Ppp1r2, Protein phosphatase inhibitor 2 in Mus musculus [Q9DCL8] (entries 1 to 154 of 309)

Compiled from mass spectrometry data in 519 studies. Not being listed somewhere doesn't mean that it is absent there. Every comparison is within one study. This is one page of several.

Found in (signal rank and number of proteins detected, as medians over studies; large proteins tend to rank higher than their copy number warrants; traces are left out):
- round spermatids [rank 500 of 6100 (2 studies, 440 to 560)]
- sperm [rank 640 of 3800 (2 studies, 510 to 770)]
- pancreatic cancer cells [rank 880 of 7100 (1 study)]
- renal proximal tubule cells [rank 470 of 2000 (1 study)]
- RAW264.7 cells (Mus musculus with Streptococcus suis) [rank 560 of 2800 (1 study)]
- tibialis anterior muscle [rank 510 of 2000 (1 study)]
- GT1-7 cells [rank 800 of 3700 (1 study)]
- small cell lung cancer cells [rank 1000 of 5700 (1 study)]
- liver sinusoidal endothelial cells [rank 1100 of 6500 (1 study)]
- C2C12 myoblasts [rank 600 of 1700 (1 study)]
- spermatocytes [rank 1200 of 7000 (1 study)]
- dorsal root ganglion [rank 1300 of 7900 (3 studies, 970 to 2700)]
- CGR8 cells [rank 1100 of 6000 (1 study)]
- striatum [rank 1000 of 4900 (10 studies, middle half 850 to 2200)]
- olfactory bulb [rank 1100 of 5200 (2 studies, 680 to 1500)]
- testis [rank 1100 of 5500 (8 studies, middle half 900 to 1600)]
- BV-2 cells [rank 1300 of 6100 (4 studies, 1100 to 1800)]
- bEnd.3 cells [rank 1200 of 5300 (2 studies, 1200 to 1300)]
- hypothalamus [rank 1300 of 6000 (7 studies, 930 to 2000)]
- gastrocnemius muscle [rank 1100 of 4100 (3 studies, 1000 to 2100)]
- left atrium [rank 1300 of 5500 (1 study)]
- lung adenocarcinoma cells [rank 1300 of 5500 (1 study)]
- kidney glomerulus [rank 1600 of 8800 (1 study)]
- epididymal white adipose tissue [rank 1300 of 5500 (4 studies, 1100 to 3200)]
- CLU177 cells [rank 1100 of 4100 (1 study)]
- cardiac endothelial cells [rank 820 of 2100 (1 study)]
- 3T3-L1 adipocytes [rank 980 of 3000 (1 study)]
- E0771 cells [rank 1400 of 6000 (1 study)]
- Hoxb8-derived macrophages [rank 1300 of 5100 (2 studies, 1200 to 1400)]
- LM3 cells [rank 1400 of 5800 (1 study)]
- spinal cord [rank 1100 of 3300 (5 studies, 940 to 2500)]
- right ventricle [rank 1400 of 4900 (3 studies, 1300 to 1700)]
- marginal zone B cells [rank 1400 of 4900 (1 study)]
- frontal cortex [rank 1200 of 4000 (2 studies, 540 to 2000)]
- splenic marginal zone B cells [rank 1400 of 4900 (1 study)]
- left ventricle [rank 1400 of 4900 (4 studies, 1000 to 2300)]
- Renca cells [rank 610 of 920 (1 study)]
- inhibitory forebrain neurons [rank 1200 of 3800 (1 study)]
- quadriceps muscle [rank 1100 of 3100 (3 studies, 850 to 2100)]
- pancreatic cancer organoids [rank 1400 of 5100 (1 study)]
- mini-oocytes [rank 1600 of 6000 (1 study)]
- ovary [rank 1800 of 7900 (1 study)]
- skin fibroblasts [rank 1500 of 5400 (1 study)]
- pancreatic epithelial cells [rank 1500 of 5400 (1 study)]
- cerebellum [rank 1300 of 3600 (11 studies, middle half 1100 to 2100)]
- cortical neurons [rank 1700 of 6500 (4 studies, 1100 to 4700)]
- lung [rank 1600 of 5800 (17 studies, middle half 1300 to 2500)]
- cortex [rank 1400 of 4200 (3 studies, 600 to 1400)]
- B cells [rank 1700 of 6000 (1 study)]
- muscle stem cells [rank 1700 of 5900 (2 studies, 960 to 2400)]
- brain endothelial cells [rank 1400 of 4300 (5 studies, 1300 to 2800)]
- neural stem cells [rank 1700 of 6000 (2 studies, 960 to 2500)]
- natural killer cells [rank 1500 of 4600 (1 study)]
- rectus femoris muscle [rank 1200 of 2700 (1 study)]
- hippocampal CA pyramidal cell layer [rank 1400 of 3800 (1 study)]
- colon [rank 1600 of 4800 (7 studies, 1100 to 2400)]
- cecum [rank 1500 of 4200 (1 study)]
- mast cells [rank 1800 of 6600 (1 study)]
- lung tumor-derived cells [rank 1000 of 2000 (1 study)]
- MutuDC cells [rank 1800 of 6400 (1 study)]
- motor cortex [rank 1000 of 2100 (1 study)]
- nucleus accumbens [rank 1000 of 1900 (3 studies, 880 to 1100)]
- cultured microglia [rank 2000 of 7000 (1 study)]
- skeletal muscle [rank 1400 of 3600 (11 studies, middle half 1100 to 1800)]
- aorta [rank 1600 of 4400 (3 studies, 950 to 1600)]
- podocytes [rank 2100 of 7400 (1 study)]
- spinal cord neural stem cells [rank 1800 of 5400 (1 study)]
- cerebrospinal fluid [rank 1300 of 2800 (1 study)]
- bone marrow neutrophils [rank 1500 of 4000 (3 studies, 1000 to 3000)]
- sciatic nerve [rank 1800 of 5500 (6 studies, 1300 to 2400)]
- bone marrow-derived macrophages (Mus musculus with Mycobacterium avium) [rank 1100 of 2100 (1 study)]
- brainstem [rank 1700 of 5000 (2 studies, 1500 to 1900)]
- hippocampus [rank 1600 of 4400 (35 studies, middle half 1300 to 2100)]
- cerebral cortex [rank 1800 of 5000 (13 studies, middle half 1300 to 2000)]
- adipose tissue [rank 2000 of 6500 (1 study)]
- glomerular endothelial cells [rank 1600 of 4000 (1 study)]
- liver endothelial cells [rank 1600 of 4100 (1 study)]
- retina [rank 1700 of 4500 (7 studies, 720 to 3500)]
- Hoxb8-derived neutrophils [rank 1600 of 3900 (1 study)]
- soleus muscle [rank 1700 of 4500 (6 studies, 370 to 2200)]
- embryo head [rank 2200 of 7400 (1 study)]
- MPC3 cells [rank 1300 of 2500 (1 study)]
- mammary tumor cells [rank 1400 of 2700 (1 study)]
- Paneth cells (Mus musculus with Salmonella enterica) [rank 1800 of 4600 (1 study)]
- brown adipose tissue [rank 1900 of 5300 (5 studies, 1500 to 2200)]
- lung neutrophils [rank 1600 of 3800 (1 study)]
- caudate putamen [rank 1000 of 1500 (1 study)]
- subcutaneous white adipose tissue [rank 2200 of 7100 (2 studies, 1600 to 2900)]
- muscle [rank 1600 of 3500 (1 study)]
- dentate gyrus granule cell layer [rank 1600 of 3700 (1 study)]
- bone marrow [rank 2100 of 5800 (2 studies, 1300 to 2800)]
- KPK cells [rank 1600 of 3700 (1 study)]
- immortalized bone marrow-derived macrophages [rank 1800 of 4400 (5 studies, 620 to 4300)]
- Paneth cells [rank 1800 of 4600 (1 study)]
- diaphragm [rank 2100 of 6100 (1 study)]
- pluripotent stem cells [rank 2300 of 7000 (1 study)]
- neural retina [rank 2200 of 6200 (2 studies, 1400 to 3000)]
- glomerulus [rank 2200 of 6200 (4 studies, 1100 to 3400)]
- small intestine [rank 2000 of 5200 (1 study)]
- NIH-3T3 cells [rank 1900 of 4600 (6 studies, 960 to 2400)]
- iKras PDAC cells [rank 2000 of 5100 (1 study)]
- C2C12 cells [rank 2200 of 6100 (2 studies, 1900 to 2500)]
- pancreatic islets [rank 2200 of 5900 (5 studies, 1700 to 3200)]
- bone marrow-derived macrophages [rank 2200 of 6100 (9 studies, middle half 2100 to 3200)]
- T cells [rank 2300 of 6800 (2 studies, 1500 to 3200)]
- lung tumor [rank 2000 of 5000 (2 studies, 1900 to 2100)]
- kidney abscess (Mus musculus with Staphylococcus aureus) [rank 1300 of 2100 (1 study)]
- forebrain [rank 2000 of 4700 (2 studies, 770 to 3200)]
- bone marrow monocytes [rank 1800 of 4100 (1 study)]
- peripheral nerve [rank 1600 of 2900 (1 study)]
- spleen [rank 2600 of 7800 (8 studies, middle half 2200 to 3200)]
- embryonic fibroblasts [rank 2300 of 6400 (18 studies, middle half 1600 to 2900)]
- pericytes [rank 2100 of 5000 (1 study)]
- blastocyst [rank 1900 of 4200 (1 study)]
- cortico-hippocampal neurons [rank 1800 of 3800 (1 study)]
- Pfa1 cells [rank 1900 of 4100 (1 study)]
- microglia [rank 2400 of 6700 (6 studies, 940 to 4400)]
- right atrium [rank 2200 of 5500 (2 studies, 1400 to 3000)]
- Hepa 1-6 cells [rank 2300 of 6100 (2 studies, 1100 to 3600)]
- heart [rank 2000 of 4200 (23 studies, middle half 1500 to 2400)]
- paw skin [rank 2500 of 6900 (2 studies, 2400 to 2600)]
- gastruloids [rank 2200 of 5000 (1 study)]
- NCU10K cells [rank 1800 of 3600 (1 study)]
- retinal progenitor cells [rank 2100 of 4700 (1 study)]
- brain [rank 2000 of 4400 (40 studies, middle half 1400 to 2500)]
- heart left ventricle [rank 2100 of 4600 (2 studies, 1500 to 2700)]
- RAW264.7 cells [rank 1900 of 3800 (4 studies, 930 to 2900)]
- embryonic stem cells [rank 2200 of 5100 (22 studies, middle half 1500 to 2800)]
- full-grown oocytes [rank 1800 of 3200 (2 studies, 1400 to 2100)]
- hematopoietic progenitor cells [rank 2600 of 6600 (1 study)]
- prefrontal cortex [rank 2400 of 5600 (4 studies, 1900 to 3000)]
- peritoneal macrophages [rank 2700 of 6800 (1 study)]
- neuroblastoma tumor [rank 3000 of 8200 (2 studies, 1900 to 4100)]
- mIMCD-3 cells [rank 2400 of 5100 (2 studies, 2300 to 2500)]
- thymus [rank 3000 of 7900 (2 studies, 2200 to 3800)]
- neural progenitor cells [rank 2300 of 4600 (2 studies, 1200 to 3400)]
- spleen T cells [rank 2000 of 3300 (1 study)]
- muscle-tendon junction [rank 2000 of 3400 (1 study)]
- intestine [rank 3000 of 7800 (2 studies, 2400 to 3700)]
- spermatogonia [rank 2600 of 5900 (2 studies, 2100 to 3200)]
- cardiac outflow tract [rank 2700 of 6200 (1 study)]
- femur [rank 2700 of 6200 (1 study)]
- colon epithelial cells [rank 2800 of 6800 (3 studies, 850 to 4300)]
- lung fibroblasts [rank 2900 of 7100 (1 study)]
- corpus callosum [rank 2500 of 5100 (2 studies, 1800 to 3100)]
- fetal liver HSPCs [rank 2100 of 3800 (1 study)]
- embryo [rank 2600 of 5700 (1 study)]
- posterior presomitic mesoderm [rank 3000 of 7400 (1 study)]
- anterior presomitic mesoderm [rank 3000 of 7500 (1 study)]
- ventral tegmental area [rank 2000 of 3200 (1 study)]
- astrocytes [rank 2900 of 6800 (2 studies, 2200 to 3600)]
- AML12 cells [rank 2100 of 3700 (1 study)]
- IMG microglial cells [rank 3100 of 7700 (2 studies, 3100 to 3200)]
- somites [rank 3100 of 7500 (1 study)]